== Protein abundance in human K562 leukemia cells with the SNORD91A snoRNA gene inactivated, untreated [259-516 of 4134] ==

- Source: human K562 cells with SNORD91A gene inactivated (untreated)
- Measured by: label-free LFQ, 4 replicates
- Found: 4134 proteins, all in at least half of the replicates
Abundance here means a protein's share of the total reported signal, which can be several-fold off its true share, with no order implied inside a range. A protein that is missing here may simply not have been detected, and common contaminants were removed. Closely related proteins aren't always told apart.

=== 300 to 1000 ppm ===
AARS1 (Alanine--tRNA ligase, cytoplasmic); ABCE1 (ATP-binding cassette sub-family E member 1); ACADM (Medium-chain specific acyl-CoA dehydrogenase, mitochondrial); ACAT1 (Acetyl-CoA acetyltransferase, mitochondrial); ACAT2 (Acetyl-CoA acetyltransferase, cytosolic); ACO2 (Aconitate hydratase, mitochondrial); ACTL6A (Actin-like protein 6A); ADH5 (Alcohol dehydrogenase class-3); AHSA1 (Activator of 90 kDa heat shock protein ATPase homolog 1); AK2 (Adenylate kinase 2, mitochondrial); ALDH1A2 (Retinal dehydrogenase 2); ALYREF (THO complex subunit 4); ANP32A (Acidic leucine-rich nuclear phosphoprotein 32 family member A); ANXA2/ANXA2P2 (Annexin A2); APRT (Adenine phosphoribosyltransferase); ARF1/ARF3 (ADP-ribosylation factor 1); ASNS (Asparagine synthetase [glutamine-hydrolyzing]); ATIC (Bifunctional purine biosynthesis protein ATIC); ATP1A1 (Sodium/potassium-transporting ATPase subunit alpha-1).
ATP5F1C (ATP synthase F(1) complex subunit gamma, mitochondrial); ATP5F1D (ATP synthase F(1) complex subunit delta, mitochondrial); BAZ1A (Bromodomain adjacent to zinc finger domain protein 1A); BCCIP (BRCA2 and CDKN1A-interacting protein); BRIX1 (Ribosome biogenesis protein BRX1 homolog); BTF3 (Transcription factor BTF3); CALM3/CALM2/CALM1 (Calmodulin-3); CAPRIN1 (Caprin-1); CAPZA1 (F-actin-capping protein subunit alpha-1); CAPZB (F-actin-capping protein subunit beta); CBX3 (Chromobox protein homolog 3); CLNS1A (Methylosome subunit pICln); CMBL (Carboxymethylenebutenolidase homolog); CMPK1 (UMP-CMP kinase); COMT (Catechol O-methyltransferase); CORO1C (Coronin-1C); CPSF6 (Cleavage and polyadenylation specificity factor subunit 6); CRKL (Crk-like protein); CRTAP (Cartilage-associated protein).
CS (Citrate synthase, mitochondrial); CSNK1A1 (Casein kinase I isoform alpha); CSTB (Cystatin-B); CYCS (Cytochrome c); DARS1 (Aspartate--tRNA ligase, cytoplasmic); DAZAP1 (DAZ-associated protein 1); DDX1 (ATP-dependent RNA helicase DDX1); DDX17 (Probable ATP-dependent RNA helicase DDX17); DDX3X (ATP-dependent RNA helicase DDX3X); DECR1 (2,4-dienoyl-CoA reductase [(3E)-enoyl-CoA-producing], mitochondrial); DEK (Protein DEK); DKC1 (H/ACA ribonucleoprotein complex subunit DKC1); DLAT (Dihydrolipoyllysine-residue acetyltransferase component of pyruvate dehydrogenase complex, mitochondrial); DLD (Dihydrolipoyl dehydrogenase, mitochondrial); DUT (Deoxyuridine 5'-triphosphate nucleotidohydrolase, mitochondrial); EBP (3-beta-hydroxysteroid-Delta(8),Delta(7)-isomerase); EEF1D (Elongation factor 1-delta); EIF2A (Eukaryotic translation initiation factor 2A); EIF2S1 (Eukaryotic translation initiation factor 2 subunit 1).
EIF3B (Eukaryotic translation initiation factor 3 subunit B); EIF3G (Eukaryotic translation initiation factor 3 subunit G); EIF3I (Eukaryotic translation initiation factor 3 subunit I); EIF4B (Eukaryotic translation initiation factor 4B); EIF4G1 (Eukaryotic translation initiation factor 4 gamma 1); EIF4G2 (Eukaryotic translation initiation factor 4 gamma 2); EIF4H (Eukaryotic translation initiation factor 4H); EIF6 (Eukaryotic translation initiation factor 6); ELAVL1 (ELAV-like protein 1); ELOC (Elongin-C); EPRS1 (Bifunctional glutamate/proline--tRNA ligase); ERH (Enhancer of rudimentary homolog); ERP29 (Endoplasmic reticulum resident protein 29); ESD (S-formylglutathione hydrolase); ETF1 (Eukaryotic peptide chain release factor subunit 1); ETFA (Electron transfer flavoprotein subunit alpha, mitochondrial); ETFB (Electron transfer flavoprotein subunit beta); EWSR1 (RNA-binding protein EWS); EZR (Ezrin).
FBL (rRNA 2'-O-methyltransferase fibrillarin); FEN1 (Flap endonuclease 1); FERMT3 (Fermitin family homolog 3); FKBP1A (Peptidyl-prolyl cis-trans isomerase FKBP1A); FKBP4 (Peptidyl-prolyl cis-trans isomerase FKBP4); FLII (Protein flightless-1 homolog); FLNA (Filamin-A); FLNC (Filamin-C); FUBP1 (Far upstream element-binding protein 1); G3BP1 (Ras GTPase-activating protein-binding protein 1); G6PD (Glucose-6-phosphate 1-dehydrogenase); GARS1 (Glycine--tRNA ligase); GLRX3 (Glutaredoxin-3); GMPS (GMP synthase [glutamine-hydrolyzing]); GOT1 (Aspartate aminotransferase, cytoplasmic); GOT2 (Aspartate aminotransferase, mitochondrial); GRHPR (Glyoxylate reductase/hydroxypyruvate reductase); GSR (Glutathione reductase, mitochondrial); GSTO1 (Glutathione S-transferase omega-1).
H1-3 (Histone H1.3); H2AX (Histone H2AX); HADHA (Trifunctional enzyme subunit alpha, mitochondrial); HAT1 (Histone acetyltransferase type B catalytic subunit); HDAC1 (Histone deacetylase 1); HDGF (Hepatoma-derived growth factor); HINT1 (Adenosine 5'-monophosphoramidase HINT1); HMBS (Porphobilinogen deaminase); HMGA1 (High mobility group protein HMG-I/HMG-Y); HMGB2 (High mobility group protein B2); HNRNPDL (Heterogeneous nuclear ribonucleoprotein D-like); HSD17B10 (3-hydroxyacyl-CoA dehydrogenase type-2); HSPA4 (Heat shock 70 kDa protein 4); HYOU1 (Hypoxia up-regulated protein 1); IARS1 (Isoleucine--tRNA ligase, cytoplasmic); IGF2BP1 (Insulin-like growth factor 2 mRNA-binding protein 1); ILF2 (Interleukin enhancer-binding factor 2); ILF3 (Interleukin enhancer-binding factor 3); IMPDH2 (Inosine-5'-monophosphate dehydrogenase 2).
KARS1 (Lysine--tRNA ligase); KHSRP (Far upstream element-binding protein 2); KPNA2 (Importin subunit alpha-1); LARP1 (La-related protein 1); LARS1 (Leucine--tRNA ligase, cytoplasmic); LBR (Delta(14)-sterol reductase LBR); LCP1 (Plastin-2); LMNA (Prelamin-A/C); LONP1 (Lon protease homolog, mitochondrial); LRPPRC (Leucine-rich PPR motif-containing protein, mitochondrial); LRRC59 (Leucine-rich repeat-containing protein 59); MAPRE1 (Microtubule-associated protein RP/EB family member 1); MARS1 (Methionine--tRNA ligase, cytoplasmic); MAT2A (S-adenosylmethionine synthase isoform type-2); MCM2 (DNA replication licensing factor MCM2); MCM4 (DNA replication licensing factor MCM4); MCM5 (DNA replication licensing factor MCM5); MCM6 (DNA replication licensing factor MCM6); MCM7 (DNA replication licensing factor MCM7).
MIF (Macrophage migration inhibitory factor); MPP1 (55 kDa erythrocyte membrane protein); NAMPT (Nicotinamide phosphoribosyltransferase); NARS1 (Asparagine--tRNA ligase, cytoplasmic); NDUFS1 (NADH-ubiquinone oxidoreductase 75 kDa subunit, mitochondrial); NONO (Non-POU domain-containing octamer-binding protein); NOP56 (Nucleolar protein 56); NUMA1 (Nuclear mitotic apparatus protein 1); NUP205 (Nuclear pore complex protein Nup205); OAT (Ornithine aminotransferase, mitochondrial); OLA1 (Obg-like ATPase 1); P4HB (Protein disulfide-isomerase); PARP1 (Poly [ADP-ribose] polymerase 1); PCMT1 (Protein-L-isoaspartate(D-aspartate) O-methyltransferase); PDIA4 (Protein disulfide-isomerase A4); PELP1 (Proline-, glutamic acid- and leucine-rich protein 1); PHB1 (Prohibitin 1); PICALM (Phosphatidylinositol-binding clathrin assembly protein); PIK3CB (Phosphatidylinositol 4,5-bisphosphate 3-kinase catalytic subunit beta isoform).
PKLR (Pyruvate kinase PKLR); PNP (Purine nucleoside phosphorylase); PPP2CA (Serine/threonine-protein phosphatase 2A catalytic subunit alpha isoform); PRDX3 (Thioredoxin-dependent peroxide reductase, mitochondrial); PRDX4 (Peroxiredoxin-4); PRKCSH (Glucosidase 2 subunit beta); PRKDC (DNA-dependent protein kinase catalytic subunit); PRMT1 (Protein arginine N-methyltransferase 1); PRMT5 (Protein arginine N-methyltransferase 5); PRPF19 (Pre-mRNA-processing factor 19); PSAT1 (Phosphoserine aminotransferase); PSMA1 (Proteasome subunit alpha type-1); PSMA2 (Proteasome subunit alpha type-2); PSMA3 (Proteasome subunit alpha type-3); PSMA4 (Proteasome subunit alpha type-4); PSMA7 (Proteasome subunit alpha type-7); PSMB1 (Proteasome subunit beta type-1); PSMB2 (Proteasome subunit beta type-2); PSMB3 (Proteasome subunit beta type-3).
PSMB4 (Proteasome subunit beta type-4); PSMB5 (Proteasome subunit beta type-5); PSMB6 (Proteasome subunit beta type-6); PSMC1 (26S proteasome regulatory subunit 4); PSMC2 (26S proteasome regulatory subunit 7); PSMD14 (26S proteasome non-ATPase regulatory subunit 14); PSMD2 (26S proteasome non-ATPase regulatory subunit 2); PSMD3 (26S proteasome non-ATPase regulatory subunit 3); PSMD5 (26S proteasome non-ATPase regulatory subunit 5); PTMA (Prothymosin alpha); RAB11B (Ras-related protein Rab-11B); RAB7A (Ras-related protein Rab-7a); RALY (RNA-binding protein Raly); RBBP4 (Histone-binding protein RBBP4); RBBP7 (Histone-binding protein RBBP7); RBM14 (RNA-binding protein 14); RCC2 (Protein RCC2); RHOA (Transforming protein RhoA); RPL10 (Large ribosomal subunit protein uL16).
RPL30 (Large ribosomal subunit protein eL30); RPL34 (Large ribosomal subunit protein eL34); RPL35A (Large ribosomal subunit protein eL33); RPL36 (Large ribosomal subunit protein eL36); RPL37A (Large ribosomal subunit protein eL43); RPLP2 (Large ribosomal subunit protein P2); RPN1 (Dolichyl-diphosphooligosaccharide--protein glycosyltransferase subunit 1); RPN2 (Dolichyl-diphosphooligosaccharide--protein glycosyltransferase subunit 2); RPS10; RPS15 (Small ribosomal subunit protein uS19); RPS21 (Small ribosomal subunit protein eS21); RSL1D1 (Ribosomal L1 domain-containing protein 1); RTCB (RNA-splicing ligase RtcB homolog); RUVBL1 (RuvB-like 1); RUVBL2 (RuvB-like 2); SAE1 (SUMO-activating enzyme subunit 1); SALL2 (Sal-like protein 2); SAR1A (Small COPII coat GTPase SAR1A); SARS1 (Serine--tRNA ligase, cytoplasmic).
SERPINB6 (Serpin B6); SERPINH1 (Serpin H1); SFXN1 (Sideroflexin-1); SHMT2 (Serine hydroxymethyltransferase, mitochondrial); SLC1A5 (Neutral amino acid transporter B(0)); SLC25A1 (Tricarboxylate transport protein, mitochondrial); SLC25A6 (ADP/ATP translocase 3); SLC3A2 (Amino acid transporter heavy chain SLC3A2); SND1 (Staphylococcal nuclease domain-containing protein 1); SNRPB/SNRPN (Small nuclear ribonucleoprotein-associated proteins B and B'); SNRPD2 (Small nuclear ribonucleoprotein Sm D2); SPTBN1 (Spectrin beta chain, non-erythrocytic 1); SRM (Spermidine synthase); SRP14 (Signal recognition particle 14 kDa protein); SRP72 (Signal recognition particle subunit SRP72); SSB (Lupus La protein); ST13/ST13P4/ST13P5 (Hsc70-interacting protein); STAT5A (Signal transducer and activator of transcription 5A); STMN1 (Stathmin).
TAGLN2 (Transgelin-2); TARDBP (TAR DNA-binding protein 43); TFRC (Transferrin receptor protein 1); TLN1 (Talin-1); TOP2A (DNA topoisomerase 2-alpha); TPT1 (Translationally-controlled tumor protein); TRIM28 (Transcription intermediary factor 1-beta); TUBB6 (Tubulin beta-6 chain); TXNL1 (Thioredoxin-like protein 1); UAP1 (UDP-N-acetylhexosamine pyrophosphorylase); UBA1 (Ubiquitin-like modifier-activating enzyme 1); UBE2D3 (Ubiquitin-conjugating enzyme E2 D3); UBE2N (Ubiquitin-conjugating enzyme E2 N); UBE2V1 (Ubiquitin-conjugating enzyme E2 variant 1); UQCRC2 (Cytochrome b-c1 complex subunit 2, mitochondrial); UROD (Uroporphyrinogen decarboxylase); USP14 (Ubiquitin carboxyl-terminal hydrolase 14); VAPA (Vesicle-associated membrane protein-associated protein A); VARS1 (Valine--tRNA ligase).
VCL (Vinculin); VPS16 (Vacuolar protein sorting-associated protein 16 homolog); VRK3 (Serine/threonine-protein kinase VRK3); WDR1 (WD repeat-containing protein 1); WDR77 (Methylosome protein WDR77); XPO1 (Exportin-1); XRCC6 (X-ray repair cross-complementing protein 6); YARS1 (Tyrosine--tRNA ligase, cytoplasmic); YWHAE (14-3-3 protein epsilon); YWHAG (14-3-3 protein gamma); YWHAQ (14-3-3 protein theta).